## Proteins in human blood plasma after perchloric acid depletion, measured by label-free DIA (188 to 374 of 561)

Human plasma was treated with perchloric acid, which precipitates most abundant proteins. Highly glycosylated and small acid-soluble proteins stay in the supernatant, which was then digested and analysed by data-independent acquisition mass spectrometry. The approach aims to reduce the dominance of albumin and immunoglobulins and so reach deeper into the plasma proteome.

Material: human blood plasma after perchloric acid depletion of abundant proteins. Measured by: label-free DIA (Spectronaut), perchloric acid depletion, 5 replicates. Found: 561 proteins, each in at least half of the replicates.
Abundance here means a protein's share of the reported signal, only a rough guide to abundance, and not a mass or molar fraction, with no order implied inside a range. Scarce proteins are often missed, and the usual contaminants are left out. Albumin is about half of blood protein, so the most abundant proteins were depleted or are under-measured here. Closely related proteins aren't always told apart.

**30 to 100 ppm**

| Gene | Protein |
| --- | --- |
| ACAN | Aggrecan core protein |
| ADAMDEC1 | ADAM DEC1 |
| ADGRF5 | Adhesion G protein-coupled receptor F5 |
| ADGRG6 | Adhesion G-protein coupled receptor G6 |
| ADIPOQ | Adiponectin |
| ADM | Pro-adrenomedullin |
| AHNAK | Neuroblast differentiation-associated protein AHNAK |
| APOB | Apolipoprotein B-100 |
| APOL1 | Apolipoprotein L1 |
| ATF6B | Cyclic AMP-dependent transcription factor ATF-6 beta |
| B2M | Beta-2-microglobulin |
| BGLAP | Osteocalcin |
| BTD | Biotinidase |
| C1QA | Complement C1q subcomponent subunit A |
| C1R | Complement C1r subcomponent |
| CAVIN2 | Caveolae-associated protein 2 |
| CBLN1 | Cerebellin-1 |
| CD109 | CD109 antigen |
| CD34 | Hematopoietic progenitor cell antigen CD34 |
| CDH13 | Cadherin-13 |
| CDHR5 | Cadherin-related family member 5 |
| CFH | Complement factor H |
| CFHR2 | Complement factor H-related protein 2 |
| CHGB | Secretogranin-1 |
| COL14A1 | Collagen alpha-1(XIV) chain |
| COL4A2 | Collagen alpha-2(IV) chain |
| COL6A3 | Collagen alpha-3(VI) chain |
| CP | Ceruloplasmin |
| CPB2 | Carboxypeptidase B2 |
| CTTN | Src substrate cortactin |
| CUTA | Protein CutA |
| DMKN | Dermokine |
| EGFR | Epidermal growth factor receptor |
| ENG | Endoglin |
| F12 | Coagulation factor XII |
| F2 | Prothrombin |
| FABP1 | Fatty acid-binding protein, liver |
| FCGR2A/FCGR2C | Low affinity immunoglobulin gamma Fc region receptor II-a |
| FCGR3B | Low affinity immunoglobulin gamma Fc region receptor III-B |
| FLT4 | Vascular endothelial growth factor receptor 3 |
| GOLM2 | Protein GOLM2 |
| GP1BA | Platelet glycoprotein Ib alpha chain |
| GSN | Gelsolin |
| H1-4 | Histone H1.4 |
| HYOU1 | Hypoxia up-regulated protein 1 |
| IGFBP5 | Insulin-like growth factor-binding protein 5 |
| IGFBP6 | Insulin-like growth factor-binding protein 6 |
| IGFBP7 | Insulin-like growth factor-binding protein 7 |
| IGHG4 | Immunoglobulin heavy constant gamma 4 |
| IGHV2-70D | Immunoglobulin heavy variable 2-70D |
| IGHV3-7 | Immunoglobulin heavy variable 3-7 |
| IGHV4-4 | Immunoglobulin heavy variable 4-4 |
| IGHV6-1 | Immunoglobulin heavy variable 6-1 |
| IGKV2-29 | Immunoglobulin kappa variable 2-29 |
| IGKV3D-11/IGKV3-11 | Immunoglobulin kappa variable 3D-11 |
| IGKV4-1 | Immunoglobulin kappa variable 4-1 |
| IGLV1-40 | Immunoglobulin lambda variable 1-40 |
| IGLV1-47 | Immunoglobulin lambda variable 1-47 |
| IGLV3-9 | Immunoglobulin lambda variable 3-9 |
| IGLV7-43 | Immunoglobulin lambda variable 7-43 |
| IL6ST | Interleukin-6 receptor subunit beta |
| INHBC | Inhibin beta C chain |
| ITGB1 | Integrin beta-1 |
| ITIH2 | Inter-alpha-trypsin inhibitor heavy chain H2 |
| KITLG | Kit ligand |
| KRTDAP | Keratinocyte differentiation-associated protein |
| L1CAM | Neural cell adhesion molecule L1 |
| LGALS3BP | Galectin-3-binding protein |
| LMAN2 | Vesicular integral-membrane protein VIP36 |
| LTBP1 | Latent-transforming growth factor beta-binding protein 1 |
| LTBP2 | Latent-transforming growth factor beta-binding protein 2 |
| MAN1A1 | Mannosyl-oligosaccharide 1,2-alpha-mannosidase IA |
| MCAM | Cell surface glycoprotein MUC18 |
| MEPE | Matrix extracellular phosphoglycoprotein |
| MERTK | Tyrosine-protein kinase Mer |
| MMP14 | Matrix metalloproteinase-14 |
| NECTIN1 | Nectin-1 |
| NECTIN3 | Nectin-3 |
| NOTCH2 | Neurogenic locus notch homolog protein 2 |
| NPC2 | NPC intracellular cholesterol transporter 2 |
| NRGN | Neurogranin |
| NTM | Neurotrimin |
| OSCAR | Osteoclast-associated immunoglobulin-like receptor |
| OSMR | Oncostatin-M-specific receptor subunit beta |
| PCOLCE | Procollagen C-endopeptidase enhancer 1 |
| PDCD1LG2 | Programmed cell death 1 ligand 2 |
| PECAM1 | Platelet endothelial cell adhesion molecule |
| PLG | Plasminogen |
| PON3 | Serum paraoxonase/lactonase 3 |
| PRAP1 | Proline-rich acidic protein 1 |
| PROZ | Vitamin K-dependent protein Z |
| PRR4 | Proline-rich protein 4 |
| PTPRM | Receptor-type tyrosine-protein phosphatase mu |
| RBP4 | Retinol-binding protein 4 |
| REG1A | Lithostathine-1-alpha |
| RNASE6 | Ribonuclease K6 |
| SERPINA10 | Protein Z-dependent protease inhibitor |
| SH3BGRL3 | SH3 domain-binding glutamic acid-rich-like protein 3 |
| SULF2 | Extracellular sulfatase Sulf-2 |
| SUSD5 | Sushi domain-containing protein 5 |
| UMOD | Uromodulin |
| VASN | Vasorin |
| VCAM1 | Vascular cell adhesion protein 1 |
| VNN1 | Pantetheinase |

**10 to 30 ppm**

| Gene | Protein name |
| --- | --- |
| ADAMTSL4 | ADAMTS-like protein 4 |
| ADGRL4 | Adhesion G protein-coupled receptor L4 |
| ADIRF | Adipogenesis regulatory factor |
| APP | Amyloid-beta precursor protein |
| ARMH4 | Armadillo-like helical domain-containing protein 4 |
| ART3 | Ecto-ADP-ribosyltransferase 3 |
| ART4 | Ecto-ADP-ribosyltransferase 4 |
| ASGR2 | Asialoglycoprotein receptor 2 |
| ATF6 | Cyclic AMP-dependent transcription factor ATF-6 alpha |
| BMP1 | Bone morphogenetic protein 1 |
| BOC | Brother of CDO |
| C1S | Complement C1s subcomponent |
| C5 | Complement C5 |
| C9 | Complement component C9 |
| CALD1 | Caldesmon |
| CBLN4 | Cerebellin-4 |
| CCL16 | C-C motif chemokine 16 |
| CD14 | Monocyte differentiation antigen CD14 |
| CD55 | Complement decay-accelerating factor |
| CDH1 | Cadherin-1 |
| CDON | Cell adhesion molecule-related/down-regulated by oncogenes |
| CEACAM1 | Cell adhesion molecule CEACAM1 |
| CEACAM6 | Cell adhesion molecule CEACAM6 |
| CNDP1 | Beta-Ala-His dipeptidase |
| COLEC10 | Collectin-10 |
| COMP | Cartilage oligomeric matrix protein |
| DAG1 | Dystroglycan 1 |
| DPEP2 | Dipeptidase 2 |
| EFEMP1 | EGF-containing fibulin-like extracellular matrix protein 1 |
| ENSA | Alpha-endosulfine |
| F10 | Coagulation factor X |
| FAS | Tumor necrosis factor receptor superfamily member 6 |
| FLNC | Filamin-C |
| GASK1B | Golgi-associated kinase 1B |
| GGH | Gamma-glutamyl hydrolase |
| GIP | Gastric inhibitory polypeptide |
| IGHG3 | Immunoglobulin heavy constant gamma 3 |
| IGHV3-15 | Immunoglobulin heavy variable 3-15 |
| IGHV3-74 | Immunoglobulin heavy variable 3-74 |
| IGKV2D-24/IGKV2-24 | Probable non-functional immunoglobulin kappa variable 2D-24 |
| IGKV3D-20 | Immunoglobulin kappa variable 3D-20 |
| IGLV2-18 | Immunoglobulin lambda variable 2-18 |
| IL13RA1 | Interleukin-13 receptor subunit alpha-1 |
| IL1R1 | Interleukin-1 receptor type 1 |
| INAFM2 | Putative transmembrane protein INAFM2 |
| INSL3 | Insulin-like 3 |
| ITIH1 | Inter-alpha-trypsin inhibitor heavy chain H1 |
| KDR | Vascular endothelial growth factor receptor 2 |
| LILRA3 | Leukocyte immunoglobulin-like receptor subfamily A member 3 |
| LSR | Lipolysis-stimulated lipoprotein receptor |
| LYZ | Lysozyme C |
| MADCAM1 | Mucosal addressin cell adhesion molecule 1 |
| MANSC1 | MANSC domain-containing protein 1 |
| MASP1 | Mannan-binding lectin serine protease 1 |
| MBL2 | Mannose-binding protein C |
| NCAM2 | Neural cell adhesion molecule 2 |
| NUCB1 | Nucleobindin-1 |
| OAF | Out at first protein homolog |
| OLFM1 | Noelin |
| PDGFRB | Platelet-derived growth factor receptor beta |
| PDLIM1 | PDZ and LIM domain protein 1 |
| PRB2 | Basic salivary proline-rich protein 2 |
| PRNP | Major prion protein |
| PRSS23 | Serine protease 23 |
| PTPRB | Receptor-type tyrosine-protein phosphatase beta |
| S100A11 | Protein S100-A11 |
| SAA1 | Serum amyloid A-1 protein |
| SCGB3A2 | Secretoglobin family 3A member 2 |
| SDC1 | Syndecan-1 |
| SDC4 | Syndecan-4 |
| SDF4 | 45 kDa calcium-binding protein |
| SELP | P-selectin |
| SH3BGRL | Adapter SH3BGRL |
| TCN1 | Transcobalamin-1 |
| THSD1 | Thrombospondin type-1 domain-containing protein 1 |
| TLN1 | Talin-1 |
| TMEM25 | Transmembrane protein 25 |
| TNFRSF21 | Tumor necrosis factor receptor superfamily member 21 |
| TTN | Titin |
| VCAN | Versican core protein |
| VGF | Neurosecretory protein VGF |
| VIM | Vimentin |
| VIT | Vitrin |